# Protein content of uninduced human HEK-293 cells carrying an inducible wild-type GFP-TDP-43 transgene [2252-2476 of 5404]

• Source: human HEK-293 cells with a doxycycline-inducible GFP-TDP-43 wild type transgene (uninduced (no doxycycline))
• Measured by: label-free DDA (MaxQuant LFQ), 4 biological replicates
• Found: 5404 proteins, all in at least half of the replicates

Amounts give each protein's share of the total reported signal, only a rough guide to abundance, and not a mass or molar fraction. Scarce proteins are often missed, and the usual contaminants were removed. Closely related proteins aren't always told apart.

| rank | gene name | protein | amount (ppm) | seen in |
| --- | --- | --- | --- | --- |
| 2252 | ATP6V1E1 | V-type proton ATPase subunit E 1 | 43 | 4/4 |
| 2253 | CD9 | CD9 antigen | 43 | 3/4 |
| 2254 | PELP1 | Proline-, glutamic acid- and leucine-rich protein 1 | 43 | 4/4 |
| 2255 | ARMC6 | Armadillo repeat-containing protein 6 | 43 | 4/4 |
| 2256 | POLR2I | DNA-directed RNA polymerase II subunit RPB9 | 43 | 4/4 |
| 2257 | STXBP3 | Syntaxin-binding protein 3 | 43 | 4/4 |
| 2258 | MAD1L1 | Mitotic spindle assembly checkpoint protein MAD1 | 43 | 4/4 |
| 2259 | TBL2 | Transducin beta-like protein 2 | 43 | 4/4 |
| 2260 | ACAA1 | 3-ketoacyl-CoA thiolase, peroxisomal | 43 | 4/4 |
| 2261 | CHAF1B | Chromatin assembly factor 1 subunit B | 43 | 4/4 |
| 2262 | MRPL9 | Large ribosomal subunit protein bL9m | 43 | 4/4 |
| 2263 | HAUS6 | HAUS augmin-like complex subunit 6 | 43 | 4/4 |
| 2264 | AMPD2 | AMP deaminase 2 | 43 | 4/4 |
| 2265 | BAIAP2L1 | BAR/IMD domain-containing adapter protein 2-like 1 | 43 | 4/4 |
| 2266 | COPS8 | COP9 signalosome complex subunit 8 | 43 | 4/4 |
| 2267 | SLC27A4 | Long-chain fatty acid transport protein 4 | 43 | 4/4 |
| 2268 | RUFY1 | RUN and FYVE domain-containing protein 1 | 43 | 4/4 |
| 2269 | CD47 | Leukocyte surface antigen CD47 | 42 | 4/4 |
| 2270 | FKBP2 | Peptidyl-prolyl cis-trans isomerase FKBP2 | 42 | 4/4 |
| 2271 | NOL7 | U3 small nucleolar RNA-associated protein NOL7 | 42 | 4/4 |
| 2272 | TIMM9 | Mitochondrial import inner membrane translocase subunit Tim9 | 42 | 4/4 |
| 2273 | NDUFB8 | NADH dehydrogenase [ubiquinone] 1 beta subcomplex subunit 8, mitochondrial | 42 | 4/4 |
| 2274 | DNAJC10 | DnaJ homolog subfamily C member 10 | 42 | 4/4 |
| 2275 | SCARB2 | Lysosome membrane protein 2 | 42 | 4/4 |
| 2276 | RANBP3 | Ran-binding protein 3 | 42 | 4/4 |
| 2277 | PREB | Guanine nucleotide-exchange factor SEC12 | 42 | 4/4 |
| 2278 | NDUFS7 | NADH dehydrogenase [ubiquinone] iron-sulfur protein 7, mitochondrial | 42 | 4/4 |
| 2279 | PPIG | Peptidyl-prolyl cis-trans isomerase G | 42 | 4/4 |
| 2280 | UTP6 | U3 small nucleolar RNA-associated protein 6 homolog | 42 | 4/4 |
| 2281 | ANXA1 | Annexin A1 | 42 | 4/4 |
| 2282 | CDK4 | Cyclin-dependent kinase 4 | 42 | 4/4 |
| 2283 | MCAT | Malonyl-CoA-acyl carrier protein transacylase, mitochondrial | 42 | 4/4 |
| 2284 | GOLGA5 | Golgin subfamily A member 5 | 42 | 4/4 |
| 2285 | VAMP8 | Vesicle-associated membrane protein 8 | 42 | 4/4 |
| 2286 | RSRC2 | Arginine/serine-rich coiled-coil protein 2 | 42 | 4/4 |
| 2287 | PRKAB1 | 5'-AMP-activated protein kinase subunit beta-1 | 42 | 4/4 |
| 2288 | NSA2 | Ribosome biogenesis protein NSA2 homolog | 42 | 4/4 |
| 2289 | LANCL1 | Glutathione S-transferase LANCL1 | 42 | 4/4 |
| 2290 | GOLPH3 | Golgi phosphoprotein 3 | 42 | 4/4 |
| 2291 | UBA5 | Ubiquitin-like modifier-activating enzyme 5 | 42 | 4/4 |
| 2292 | SPECC1 | Cytospin-B | 42 | 4/4 |
| 2293 | NBN | Nibrin | 42 | 4/4 |
| 2294 | SCYL1 | N-terminal kinase-like protein | 41 | 4/4 |
| 2295 | MAP2K3 | Dual specificity mitogen-activated protein kinase kinase 3 | 41 | 4/4 |
| 2296 | CHCHD2/CHCHD2P9 | Coiled-coil-helix-coiled-coil-helix domain-containing protein 2 | 41 | 3/4 |
| 2297 | RBMS1 | RNA-binding motif, single-stranded-interacting protein 1 | 41 | 4/4 |
| 2298 | MYEF2 | Myelin expression factor 2 | 41 | 4/4 |
| 2299 | DHX16 | Pre-mRNA-splicing factor ATP-dependent RNA helicase DHX16 | 41 | 4/4 |
| 2300 | PRRC2B | Protein PRRC2B | 41 | 4/4 |
| 2301 | DYNLL2 | Dynein light chain 2, cytoplasmic | 41 | 4/4 |
| 2302 | TFCP2 | Alpha-globin transcription factor CP2 | 41 | 4/4 |
| 2303 | ADPRS | ADP-ribosylhydrolase ARH3 | 41 | 4/4 |
| 2304 | KIF2C | Kinesin-like protein KIF2C | 41 | 4/4 |
| 2305 | USP24 | Ubiquitin carboxyl-terminal hydrolase 24 | 41 | 4/4 |
| 2306 | MRPL15 | Large ribosomal subunit protein uL15m | 41 | 4/4 |
| 2307 | PPIL3 | Peptidyl-prolyl cis-trans isomerase-like 3 | 41 | 4/4 |
| 2308 | SPR | Sepiapterin reductase | 41 | 4/4 |
| 2309 | RABEP1 | Rab GTPase-binding effector protein 1 | 41 | 4/4 |
| 2310 | ADPGK | ADP-dependent glucokinase | 41 | 4/4 |
| 2311 | WASL | Actin nucleation-promoting factor WASL | 41 | 4/4 |
| 2312 | CUL5 | Cullin-5 | 41 | 4/4 |
| 2313 | AK3 | GTP:AMP phosphotransferase AK3, mitochondrial | 41 | 4/4 |
| 2314 | GOLIM4 | Golgi integral membrane protein 4 | 41 | 4/4 |
| 2315 | TMEM205 | Transmembrane protein 205 | 41 | 4/4 |
| 2316 | EPN1 | Epsin-1 | 40 | 4/4 |
| 2317 | SPAG5 | Sperm-associated antigen 5 | 40 | 4/4 |
| 2318 | CIAO2B | Cytosolic iron-sulfur assembly component 2B | 40 | 4/4 |
| 2319 | ILVBL | 2-hydroxyacyl-CoA lyase 2 | 40 | 4/4 |
| 2320 | PPP4R3A | Serine/threonine-protein phosphatase 4 regulatory subunit 3A | 40 | 4/4 |
| 2321 | MRPL47 | Large ribosomal subunit protein uL29m | 40 | 4/4 |
| 2322 | RCOR1 | REST corepressor 1 | 40 | 4/4 |
| 2323 | FOCAD | Focadhesin | 40 | 4/4 |
| 2324 | PON2 | Serum paraoxonase/arylesterase 2 | 40 | 4/4 |
| 2325 | UBE2G2 | Ubiquitin-conjugating enzyme E2 G2 | 40 | 4/4 |
| 2326 | PPP3CA | Protein phosphatase 3 catalytic subunit alpha | 40 | 4/4 |
| 2327 | AP2A2 | AP-2 complex subunit alpha-2 | 40 | 4/4 |
| 2328 | ASAH1 | Acid ceramidase | 40 | 4/4 |
| 2329 | GRAMD1A | Protein Aster-A | 40 | 4/4 |
| 2330 | ANKZF1 | tRNA endonuclease ANKZF1 | 40 | 4/4 |
| 2331 | DHX38 | Pre-mRNA-splicing factor ATP-dependent RNA helicase PRP16 | 40 | 4/4 |
| 2332 | POLR1D | DNA-directed RNA polymerases I and III subunit RPAC2 | 40 | 4/4 |
| 2333 | NUDCD3 | NudC domain-containing protein 3 | 40 | 4/4 |
| 2334 | GPATCH8 | G patch domain-containing protein 8 | 40 | 4/4 |
| 2335 | PRRC1 | Protein PRRC1 | 40 | 4/4 |
| 2336 | SLC25A11 | Mitochondrial 2-oxoglutarate/malate carrier protein | 40 | 4/4 |
| 2337 | JMJD6 | Bifunctional arginine demethylase and lysyl-hydroxylase JMJD6 | 40 | 4/4 |
| 2338 | NCBP3 | Nuclear cap-binding protein subunit 3 | 40 | 4/4 |
| 2339 | OSGEP | tRNA N6-adenosine threonylcarbamoyltransferase | 40 | 4/4 |
| 2340 | TUBA1C | Tubulin alpha-1C chain | 39 | 4/4 |
| 2341 | DRG2 | Developmentally-regulated GTP-binding protein 2 | 39 | 4/4 |
| 2342 | ATP5MK | ATP synthase F(0) complex subunit k, mitochondrial | 39 | 4/4 |
| 2343 | TJP2 | Tight junction protein 2 | 39 | 4/4 |
| 2344 | AP1G1 | AP-1 complex subunit gamma-1 | 39 | 4/4 |
| 2345 | EXOC7 | Exocyst complex component 7 | 39 | 4/4 |
| 2346 | PRCP | Lysosomal Pro-X carboxypeptidase | 39 | 4/4 |
| 2347 | CAB39 | Calcium-binding protein 39 | 39 | 4/4 |
| 2348 | PLOD3 | Multifunctional procollagen lysine hydroxylase and glycosyltransferase LH3 | 39 | 4/4 |
| 2349 | GOLGA4 | Golgin subfamily A member 4 | 39 | 4/4 |
| 2350 | CFAP298 | Cilia- and flagella-associated protein 298 | 39 | 4/4 |
| 2351 | ZC3H18 | Zinc finger CCCH domain-containing protein 18 | 39 | 4/4 |
| 2352 | MED29 | Mediator of RNA polymerase II transcription subunit 29 | 39 | 4/4 |
| 2353 | UBL7 | Ubiquitin-like protein 7 | 39 | 4/4 |
| 2354 | VPS4B | Vacuolar protein sorting-associated protein 4B | 39 | 4/4 |
| 2355 | TOMM20 | Mitochondrial import receptor subunit TOM20 homolog | 39 | 4/4 |
| 2356 | PITHD1 | PITH domain-containing protein 1 | 39 | 4/4 |
| 2357 | APPL1 | DCC-interacting protein 13-alpha | 39 | 4/4 |
| 2358 | EXOC4 | Exocyst complex component 4 | 39 | 4/4 |
| 2359 | SRPK2 | SRSF protein kinase 2 | 39 | 4/4 |
| 2360 | BUD31 | Protein BUD31 homolog | 39 | 4/4 |
| 2361 | NUDCD1 | NudC domain-containing protein 1 | 39 | 4/4 |
| 2362 | POLR3F | DNA-directed RNA polymerase III subunit RPC6 | 39 | 4/4 |
| 2363 | OXSR1 | Serine/threonine-protein kinase OSR1 | 39 | 4/4 |
| 2364 | ARHGEF1 | Rho guanine nucleotide exchange factor 1 | 39 | 4/4 |
| 2365 | POLR2H | DNA-directed RNA polymerases I, II, and III subunit RPABC3 | 39 | 4/4 |
| 2366 | SMARCB1 | SWI/SNF-related matrix-associated actin-dependent regulator of chromatin subfamily B member 1 | 39 | 4/4 |
| 2367 | NEK9 | Serine/threonine-protein kinase Nek9 | 39 | 4/4 |
| 2368 | UTP4 | U3 small nucleolar RNA-associated protein 4 homolog | 39 | 4/4 |
| 2369 | ATAD2 | ATPase family AAA domain-containing protein 2 | 39 | 4/4 |
| 2370 | SMN1 | Survival motor neuron protein | 39 | 4/4 |
| 2371 | PAIP2 | Polyadenylate-binding protein-interacting protein 2 | 39 | 3/4 |
| 2372 | ZNF512 | Zinc finger protein 512 | 39 | 4/4 |
| 2373 | PIH1D1 | PIH1 domain-containing protein 1 | 39 | 4/4 |
| 2374 | TMTC3 | Protein O-mannosyl-transferase TMTC3 | 39 | 4/4 |
| 2375 | USP16 | Ubiquitin carboxyl-terminal hydrolase 16 | 39 | 4/4 |
| 2376 | CMAS | N-acylneuraminate cytidylyltransferase | 39 | 4/4 |
| 2377 | NGDN | Neuroguidin | 39 | 4/4 |
| 2378 | MBD3 | Methyl-CpG-binding domain protein 3 | 38 | 4/4 |
| 2379 | IPO8 | Importin-8 | 38 | 4/4 |
| 2380 | POGLUT3 | Protein O-glucosyltransferase 3 | 38 | 4/4 |
| 2381 | MMS19 | MMS19 nucleotide excision repair protein homolog | 38 | 4/4 |
| 2382 | STRBP | Spermatid perinuclear RNA-binding protein | 38 | 4/4 |
| 2383 | NCSTN | Nicastrin | 38 | 4/4 |
| 2384 | BRCC3 | Lys-63-specific deubiquitinase BRCC36 | 38 | 4/4 |
| 2385 | STAT3 | Signal transducer and activator of transcription 3 | 38 | 4/4 |
| 2386 | QSOX2 | Sulfhydryl oxidase 2 | 38 | 4/4 |
| 2387 | RMDN1 | Regulator of microtubule dynamics protein 1 | 38 | 4/4 |
| 2388 | KNTC1 | Kinetochore-associated protein 1 | 38 | 4/4 |
| 2389 | NOL11 | Nucleolar protein 11 | 38 | 4/4 |
| 2390 | ERAL1 | GTPase Era, mitochondrial | 38 | 4/4 |
| 2391 | KNSTRN | Small kinetochore-associated protein | 38 | 4/4 |
| 2392 | MRPS30 | Large ribosomal subunit protein mL65 | 38 | 4/4 |
| 2393 | TMCO1 | Calcium load-activated calcium channel | 38 | 4/4 |
| 2394 | ATP6AP1 | V-type proton ATPase subunit S1 | 38 | 4/4 |
| 2395 | PAWR | PRKC apoptosis WT1 regulator protein | 38 | 4/4 |
| 2396 | WDR26 | WD repeat-containing protein 26 | 38 | 4/4 |
| 2397 | LZIC | Protein LZIC | 38 | 4/4 |
| 2398 | PEX1 | Peroxisomal ATPase PEX1 | 38 | 4/4 |
| 2399 | MRPL41 | Large ribosomal subunit protein mL41 | 38 | 3/4 |
| 2400 | PGP | Glycerol-3-phosphate phosphatase | 38 | 4/4 |
| 2401 | DCTN4 | Dynactin subunit 4 | 38 | 4/4 |
| 2402 | MRPL44 | Large ribosomal subunit protein mL44 | 38 | 4/4 |
| 2403 | DEGS1 | Sphingolipid delta(4)-desaturase DES1 | 38 | 4/4 |
| 2404 | ZBTB10 | Zinc finger and BTB domain-containing protein 10 | 38 | 4/4 |
| 2405 | RAD18 | E3 ubiquitin-protein ligase RAD18 | 38 | 4/4 |
| 2406 | ORC3 | Origin recognition complex subunit 3 | 38 | 4/4 |
| 2407 | SNRPN/SNRPB | Small nuclear ribonucleoprotein-associated protein N | 37 | 4/4 |
| 2408 | ABCB6 | ATP-binding cassette sub-family B member 6 | 37 | 4/4 |
| 2409 | NDUFS2 | NADH dehydrogenase [ubiquinone] iron-sulfur protein 2, mitochondrial | 37 | 4/4 |
| 2410 | PQBP1 | Polyglutamine-binding protein 1 | 37 | 4/4 |
| 2411 | FOXK1 | Forkhead box protein K1 | 37 | 4/4 |
| 2412 | NOSIP | Nitric oxide synthase-interacting protein | 37 | 4/4 |
| 2413 | ZC3H13 | Zinc finger CCCH domain-containing protein 13 | 37 | 4/4 |
| 2414 | MPP1 | 55 kDa erythrocyte membrane protein | 37 | 4/4 |
| 2415 | SYNJ2BP | Synaptojanin-2-binding protein | 37 | 4/4 |
| 2416 | ALKBH5 | RNA demethylase ALKBH5 | 37 | 4/4 |
| 2417 | NUP160 | Nuclear pore complex protein Nup160 | 37 | 4/4 |
| 2418 | MRPS10 | Small ribosomal subunit protein uS10m | 37 | 4/4 |
| 2419 | SDE2 | Splicing regulator SDE2 | 37 | 4/4 |
| 2420 | LARS2 | Leucine--tRNA ligase, mitochondrial | 37 | 4/4 |
| 2421 | ERGIC1 | Endoplasmic reticulum-Golgi intermediate compartment protein 1 | 37 | 4/4 |
| 2422 | MLH1 | DNA mismatch repair protein Mlh1 | 37 | 4/4 |
| 2423 | XPOT | Exportin-T | 37 | 4/4 |
| 2424 | TOE1 | Target of EGR1 protein 1 | 37 | 4/4 |
| 2425 | CMTR1 | Cap-specific mRNA (nucleoside-2'-O-)-methyltransferase 1 | 37 | 4/4 |
| 2426 | SYNE2 | Nesprin-2 | 37 | 4/4 |
| 2427 | TATDN1 | Deoxyribonuclease TATDN1 | 37 | 4/4 |
| 2428 | NUDT9 | ADP-ribose pyrophosphatase, mitochondrial | 37 | 4/4 |
| 2429 | NDUFB9 | NADH dehydrogenase [ubiquinone] 1 beta subcomplex subunit 9 | 37 | 4/4 |
| 2430 | AUP1 | Lipid droplet-regulating VLDL assembly factor AUP1 | 37 | 4/4 |
| 2431 | WAC | WW domain-containing adapter protein with coiled-coil | 37 | 4/4 |
| 2432 | SIGMAR1 | Sigma non-opioid intracellular receptor 1 | 37 | 4/4 |
| 2433 | ACOX1 | Peroxisomal acyl-coenzyme A oxidase 1 | 37 | 4/4 |
| 2434 | GEMIN2 | Gem-associated protein 2 | 37 | 4/4 |
| 2435 | BRD3 | Bromodomain-containing protein 3 | 37 | 4/4 |
| 2436 | NDC1 | Nucleoporin NDC1 | 37 | 4/4 |
| 2437 | TMEM214 | Transmembrane protein 214 | 37 | 4/4 |
| 2438 | ARHGAP17 | Rho GTPase-activating protein 17 | 37 | 4/4 |
| 2439 | UBR2 | E3 ubiquitin-protein ligase UBR2 | 37 | 4/4 |
| 2440 | MAN2B1 | Lysosomal alpha-mannosidase | 37 | 4/4 |
| 2441 | FERMT2 | Fermitin family homolog 2 | 37 | 4/4 |
| 2442 | GTF3C3 | General transcription factor 3C polypeptide 3 | 37 | 4/4 |
| 2443 | MORC3 | MORC family CW-type zinc finger protein 3 | 37 | 4/4 |
| 2444 | CORO1B | Coronin-1B | 37 | 4/4 |
| 2445 | AKT1S1 | Proline-rich AKT1 substrate 1 | 37 | 4/4 |
| 2446 | NCDN | Neurochondrin | 37 | 4/4 |
| 2447 | TIMELESS | Protein timeless homolog | 36 | 4/4 |
| 2448 | GPT2 | Alanine aminotransferase 2 | 36 | 4/4 |
| 2449 | WBP2 | WW domain-binding protein 2 | 36 | 4/4 |
| 2450 | MPHOSPH6 | M-phase phosphoprotein 6 | 36 | 4/4 |
| 2451 | AQR | RNA helicase aquarius | 36 | 4/4 |
| 2452 | PRPSAP1 | Phosphoribosyl pyrophosphate synthase-associated protein 1 | 36 | 4/4 |
| 2453 | TWF2 | Twinfilin-2 | 36 | 4/4 |
| 2454 | ARFIP1 | Arfaptin-1 | 36 | 4/4 |
| 2455 | STX8 | Syntaxin-8 | 36 | 4/4 |
| 2456 | SARM1 | NAD(+) hydrolase SARM1 | 36 | 4/4 |
| 2457 | PCDH7 | Protocadherin-7 | 36 | 4/4 |
| 2458 | MIA2 | Melanoma inhibitory activity protein 2 | 36 | 4/4 |
| 2459 | MAP2K4 | Dual specificity mitogen-activated protein kinase kinase 4 | 36 | 4/4 |
| 2460 | ALCAM | CD166 antigen | 36 | 4/4 |
| 2461 | MRPL1 | Large ribosomal subunit protein uL1m | 36 | 4/4 |
| 2462 | SALL2 | Sal-like protein 2 | 36 | 4/4 |
| 2463 | GTF3C2 | General transcription factor 3C polypeptide 2 | 36 | 4/4 |
| 2464 | MRPL58 | Large ribosomal subunit protein mL62 | 36 | 4/4 |
| 2465 | GIT1 | ARF GTPase-activating protein GIT1 | 36 | 4/4 |
| 2466 | RTF2 | Replication termination factor 2 | 36 | 4/4 |
| 2467 | PICALM | Phosphatidylinositol-binding clathrin assembly protein | 36 | 4/4 |
| 2468 | GLG1 | Golgi apparatus protein 1 | 36 | 4/4 |
| 2469 | RTN4 | Reticulon-4 | 36 | 4/4 |
| 2470 | SKP2 | S-phase kinase-associated protein 2 | 36 | 4/4 |
| 2471 | TRPS1 | Zinc finger transcription factor Trps1 | 36 | 4/4 |
| 2472 | TMF1 | TATA element modulatory factor | 36 | 4/4 |
| 2473 | STXBP1 | Syntaxin-binding protein 1 | 36 | 4/4 |
| 2474 | SFXN4 | Sideroflexin-4 | 36 | 4/4 |
| 2475 | CERS2 | Ceramide synthase 2 | 36 | 4/4 |
| 2476 | BRAT1 | Integrator complex assembly factor BRAT1 | 36 | 4/4 |